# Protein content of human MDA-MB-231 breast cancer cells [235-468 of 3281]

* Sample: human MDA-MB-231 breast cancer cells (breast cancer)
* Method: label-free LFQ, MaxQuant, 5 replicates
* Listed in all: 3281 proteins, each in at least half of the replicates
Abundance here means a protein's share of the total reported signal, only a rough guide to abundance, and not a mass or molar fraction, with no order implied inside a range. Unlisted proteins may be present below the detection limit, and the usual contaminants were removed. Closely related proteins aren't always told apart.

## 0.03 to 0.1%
gene name,protein id,name
A0A1W2PNV4,A0A1W2PNV4,Actin-related protein 2/3 complex subunit 1A
ACOT7,O00154,Cytosolic acyl coenzyme A thioester hydrolase
ACTR1A,P61163,Alpha-centractin
ACTR2,P61160,Actin-related protein 2
ACTR3,P61158,Actin-related protein 3
AHCTF1,Q8WYP5,Protein ELYS
AKR1B1,P15121,Aldo-keto reductase family 1 member B1
ALYREF,Q86V81,THO complex subunit 4
ANP32A,P39687,Acidic leucine-rich nuclear phosphoprotein 32 family member A
ANP32B,Q92688,Acidic leucine-rich nuclear phosphoprotein 32 family member B
ANXA3,P12429,Annexin A3
ANXA6,P08133,Annexin A6
ARCN1,P48444,Coatomer subunit delta
ARF1/ARF3,P84077,ADP-ribosylation factor 1
ARF4,P18085,ADP-ribosylation factor 4
ARF5,P84085,ADP-ribosylation factor 5
ARPC1B,O15143,Actin-related protein 2/3 complex subunit 1B
ARPC4,P59998,Actin-related protein 2/3 complex subunit 4
ARPC5,O15511,Actin-related protein 2/3 complex subunit 5
ATP1A1,P05023,Sodium/potassium-transporting ATPase subunit alpha-1
ATP5F1A,P25705,"ATP synthase F(1) complex subunit alpha, mitochondrial"
ATP5MF,P56134,"ATP synthase F(0) complex subunit f, mitochondrial"
B2M,P61769,Beta-2-microglobulin
B2RDE8,B2RDE8,"cDNA, FLJ96580, highly similar to Homo sapiens hepatoma-derived growth factor (high-mobility group protein 1-like) (HDGF), mRNA"
BANF1,O75531,Barrier-to-autointegration factor
BCAP31,P51572,B-cell receptor-associated protein 31
BSG,P35613,Basigin
CACYBP,Q9HB71,Calcyclin-binding protein
CALB2,P22676,Calretinin
CALU,O43852,Calumenin
CAPN1,P07384,Calpain-1 catalytic subunit
CAPNS1,P04632,Calpain small subunit 1
CAPZA1,P52907,F-actin-capping protein subunit alpha-1
CAPZB,P47756,F-actin-capping protein subunit beta
CAVIN1,Q6NZI2,Caveolae-associated protein 1
CBR1,P16152,Carbonyl reductase [NADPH] 1
CBX3,Q13185,Chromobox protein homolog 3
CCT2,P78371,T-complex protein 1 subunit beta
CCT3,P49368,T-complex protein 1 subunit gamma
CCT4,P50991,T-complex protein 1 subunit delta
CCT5,P48643,T-complex protein 1 subunit epsilon
CCT6A,P40227,T-complex protein 1 subunit zeta
CCT7,Q99832,T-complex protein 1 subunit eta
CD151,P48509,CD151 antigen
CDC37,Q16543,Hsp90 co-chaperone Cdc37
CDC42,P60953,Cell division control protein 42 homolog
CKAP4,Q07065,Cytoskeleton-associated protein 4
CLIC4,Q9Y696,Chloride intracellular channel protein 4
CLTA,P09496,Clathrin light chain A
CNN3,Q15417,Calponin-3
COPB1,P53618,Coatomer subunit beta
COTL1,Q14019,Coactosin-like protein
CS,O75390,"Citrate synthase, mitochondrial"
CTSB,P07858,Cathepsin B
CTSZ,Q9UBR2,Cathepsin Z
CTTN,Q14247,Src substrate cortactin
DARS1,P14868,"Aspartate--tRNA ligase, cytoplasmic"
DDAH1,O94760,"N(G),N(G)-dimethylarginine dimethylaminohydrolase 1"
DDX39B,Q13838,Spliceosome RNA helicase DDX39B
DDX3X,O00571,ATP-dependent RNA helicase DDX3X
DDX5,P17844,Probable ATP-dependent RNA helicase DDX5
DEK,P35659,Protein DEK
DHX9,Q08211,ATP-dependent RNA helicase A
DNMT1,P26358,DNA (cytosine-5)-methyltransferase 1
DSTN,P60981,Destrin
DYNC1H1,Q14204,Cytoplasmic dynein 1 heavy chain 1
DYNLL1,P63167,"Dynein light chain 1, cytoplasmic"
EDF1,O60869,Endothelial differentiation-related factor 1
EFHD2,Q96C19,EF-hand domain-containing protein D2
EHD1,Q9H4M9,EH domain-containing protein 1
EIF2S1,P05198,Eukaryotic translation initiation factor 2 subunit 1
EIF2S2,P20042,Eukaryotic translation initiation factor 2 subunit 2
EIF2S3/EIF2S3B,P41091,Eukaryotic translation initiation factor 2 subunit 3
EIF3I,Q13347,Eukaryotic translation initiation factor 3 subunit I
EIF3L,Q9Y262,Eukaryotic translation initiation factor 3 subunit L
EIF4H,Q15056,Eukaryotic translation initiation factor 4H
ELAVL1,Q15717,ELAV-like protein 1
ERP29,P30040,Endoplasmic reticulum resident protein 29
EZR,P15311,Ezrin
FEN1,P39748,Flap endonuclease 1
FUS,P35637,RNA-binding protein FUS
G6PD,P11413,Glucose-6-phosphate 1-dehydrogenase
GANAB,Q14697,Neutral alpha-glucosidase AB
GATD1,Q8NB37,Glutamine amidotransferase-like class 1 domain-containing protein 1
GLUD1,P00367,"Glutamate dehydrogenase 1, mitochondrial"
GNB1,P62873,Guanine nucleotide-binding protein G(I)/G(S)/G(T) subunit beta-1
GOT2,P00505,"Aspartate aminotransferase, mitochondrial"
GSTM3,P21266,Glutathione S-transferase Mu 3
GSTO1,P78417,Glutathione S-transferase omega-1
H2AZ2/H2AZ1,Q71UI9,Histone H2A.V
H3-3A/H3-4,P84243,Histone H3.3
HEL-S-273,V9HW25,Epididymis secretory protein Li 273
HM13,Q8TCT9,Signal peptide peptidase
HNRNPAB,Q99729,Heterogeneous nuclear ribonucleoprotein A/B
HNRNPF,P52597,Heterogeneous nuclear ribonucleoprotein F
HNRNPH3,P31942,Heterogeneous nuclear ribonucleoprotein H3
HSPA4,P34932,Heat shock 70 kDa protein 4
HSPA9,P38646,"Stress-70 protein, mitochondrial"
ILF2,Q12905,Interleukin enhancer-binding factor 2
ILF3,Q12906,Interleukin enhancer-binding factor 3
IMPDH2,P12268,Inosine-5'-monophosphate dehydrogenase 2
IMUP,Q9GZP8,Immortalization up-regulated protein
IQGAP1,P46940,Ras GTPase-activating-like protein IQGAP1
ITGA3,P26006,Integrin alpha-3
ITGB1,P05556,Integrin beta-1
KHSRP,Q92945,Far upstream element-binding protein 2
KPNB1,Q14974,Importin subunit beta-1
LMNB1,P20700,Lamin-B1
LRRC59,Q96AG4,Leucine-rich repeat-containing protein 59
MACROH2A1,O75367,Core histone macro-H2A.1
MAP4,P27816,Microtubule-associated protein 4
MAPRE1,Q15691,Microtubule-associated protein RP/EB family member 1
MARCKS,P29966,Myristoylated alanine-rich C-kinase substrate
MAT2A,P31153,S-adenosylmethionine synthase isoform type-2
MATR3,P43243,Matrin-3
MCM7,P33993,DNA replication licensing factor MCM7
MYH14,Q7Z406,Myosin-14
MYL3/MYL1,P08590,Myosin light chain 3
NAMPT,P43490,Nicotinamide phosphoribosyltransferase
NDRG1,Q92597,Protein NDRG1
NIBAN2,Q96TA1,Protein Niban 2
NONO,Q15233,Non-POU domain-containing octamer-binding protein
NPC2,P61916,NPC intracellular cholesterol transporter 2
NUCKS1,Q9H1E3,Nuclear ubiquitous casein and cyclin-dependent kinase substrate 1
NUDC,Q9Y266,Nuclear migration protein nudC
NUP98,P52948,Nuclear pore complex protein Nup98-Nup96
PA2G4,Q9UQ80,Proliferation-associated protein 2G4
PABPC1,P11940,Polyadenylate-binding protein 1
PAICS,P22234,Bifunctional phosphoribosylaminoimidazole carboxylase/phosphoribosylaminoimidazole succinocarboxamide synthetase
PARK7,Q99497,Parkinson disease protein 7
PCBP2,Q15366,Poly(rC)-binding protein 2
PDCD6IP,Q8WUM4,Programmed cell death 6-interacting protein
PDIA4,P13667,Protein disulfide-isomerase A4
PDIA6,Q15084,Protein disulfide-isomerase A6
PDLIM1,O00151,PDZ and LIM domain protein 1
PFKP,Q01813,"ATP-dependent 6-phosphofructokinase, platelet type"
PGM1,P36871,Phosphoglucomutase-1
PHB1,P35232,Prohibitin 1
PHB2,Q99623,Prohibitin-2
PODXL,O00592,Podocalyxin
PPP1CA,P62136,Serine/threonine-protein phosphatase PP1-alpha catalytic subunit
PPP2CB,P62714,Serine/threonine-protein phosphatase 2A catalytic subunit beta isoform
PRDX4,Q13162,Peroxiredoxin-4
PRDX5,P30044,"Peroxiredoxin-5, mitochondrial"
PSAP,P07602,Prosaposin
PSMA3,P25788,Proteasome subunit alpha type-3
PSMA6,P60900,Proteasome subunit alpha type-6
PSMA7/PSMA8,O14818,Proteasome subunit alpha type-7
PSMB1,P20618,Proteasome subunit beta type-1
PSMB2,P49721,Proteasome subunit beta type-2
PSMD2,Q13200,26S proteasome non-ATPase regulatory subunit 2
PSMD4,P55036,26S proteasome non-ATPase regulatory subunit 4
PSME1,Q06323,Proteasome activator complex subunit 1
PTBP1,P26599,Polypyrimidine tract-binding protein 1
Q5U071,Q5U071,High mobility group protein B2
RAB11B,Q15907,Ras-related protein Rab-11B
RAB14,P61106,Ras-related protein Rab-14
RAB1A,P62820,Ras-related protein Rab-1A
RAB5C,P51148,Ras-related protein Rab-5C
RAC1/RAC3,P63000,Ras-related C3 botulinum toxin substrate 1
RALY,Q9UKM9,RNA-binding protein Raly
RANBP1,P43487,Ran-specific GTPase-activating protein
RBM3,P98179,RNA-binding protein 3
RBMX,P38159,"RNA-binding motif protein, X chromosome"
RCN1,Q15293,Reticulocalbin-1
RNH1,P13489,Ribonuclease inhibitor
RPL10,P27635,Large ribosomal subunit protein uL16
RPL14,P50914,Large ribosomal subunit protein eL14
RPL17,P18621,Large ribosomal subunit protein uL22
RPL18A,Q02543,Large ribosomal subunit protein eL20
RPL29,P47914,Large ribosomal subunit protein eL29
RPL32,P62910,Large ribosomal subunit protein eL32
RPL34,P49207,Large ribosomal subunit protein eL34
RPL35A,P18077,Large ribosomal subunit protein eL33
RPL38,P63173,Large ribosomal subunit protein eL38
RPL9,P32969,Large ribosomal subunit protein uL6
RPLP1,P05386,Large ribosomal subunit protein P1
RPS10,A0A1W2PQS6,
RPS11,P62280,Small ribosomal subunit protein uS17
RPS15A,P62244,Small ribosomal subunit protein uS8
RPS16,P62249,Small ribosomal subunit protein uS9
RPS17,P08708,Small ribosomal subunit protein eS17
RPS21,P63220,Small ribosomal subunit protein eS21
RPS23,P62266,Small ribosomal subunit protein uS12
RPS24,P62847,Small ribosomal subunit protein eS24
RPS5,P46782,Small ribosomal subunit protein uS7
RPS7,P62081,Small ribosomal subunit protein eS7
RTN3,O95197,Reticulon-3
S100A2,P29034,Protein S100-A2
SAFB2,Q14151,Scaffold attachment factor B2
SEC13,P55735,Protein SEC13 homolog
SEPTIN2,Q15019,Septin-2
SEPTIN9,Q9UHD8,Septin-9
SERPINB1,P30740,Leukocyte elastase inhibitor
SERPINB6,P35237,Serpin B6
SERPINB9,P50453,Serpin B9
SERPINH1,P50454,Serpin H1
SFN,P31947,14-3-3 protein sigma
SFPQ,P23246,"Splicing factor, proline- and glutamine-rich"
SLC25A5,P05141,ADP/ATP translocase 2
SLC2A1,P11166,"Solute carrier family 2, facilitated glucose transporter member 1"
SNRPE,P62304,Small nuclear ribonucleoprotein E
SPTAN1,Q13813,"Spectrin alpha chain, non-erythrocytic 1"
SPTBN1,Q01082,"Spectrin beta chain, non-erythrocytic 1"
SRP9,P49458,Signal recognition particle 9 kDa protein
SRSF1,Q07955,Serine/arginine-rich splicing factor 1
SRSF2,Q01130,Serine/arginine-rich splicing factor 2
SRSF7,Q16629,Serine/arginine-rich splicing factor 7
SSB,P05455,Lupus La protein
SSBP1,Q04837,"Single-stranded DNA-binding protein, mitochondrial"
STAM,Q92783,Signal transducing adapter molecule 1
STIP1,P31948,Stress-induced-phosphoprotein 1
SUB1,P53999,Activated RNA polymerase II transcriptional coactivator p15
SYNCRIP,O60506,Heterogeneous nuclear ribonucleoprotein Q
TARS1,P26639,"Threonine--tRNA ligase 1, cytoplasmic"
TBCA,O75347,Tubulin-specific chaperone A
TCP1,P17987,T-complex protein 1 subunit alpha
TMPO,P42166,"Lamina-associated polypeptide 2, isoform alpha"
TPD52L2,O43399,Tumor protein D54
TPT1,P13693,Translationally-controlled tumor protein
TXNDC17,Q9BRA2,Thioredoxin domain-containing protein 17
TXNDC5,Q8NBS9,Thioredoxin domain-containing protein 5
TXNRD1,Q16881,"Thioredoxin reductase 1, cytoplasmic"
U2AF2,P26368,Splicing factor U2AF 65 kDa subunit
UBE2N,P61088,Ubiquitin-conjugating enzyme E2 N
UBE2V1,Q13404,Ubiquitin-conjugating enzyme E2 variant 1
VAMP3/VAMP2,Q15836,Vesicle-associated membrane protein 3
VAMP8,Q9BV40,Vesicle-associated membrane protein 8
VCL,P18206,Vinculin
VDAC3,Q9Y277,Non-selective voltage-gated ion channel VDAC3
XRCC5,P13010,X-ray repair cross-complementing protein 5
XRCC6,P12956,X-ray repair cross-complementing protein 6
XRN2,Q9H0D6,5'-3' exoribonuclease 2
YWHAH,Q04917,14-3-3 protein eta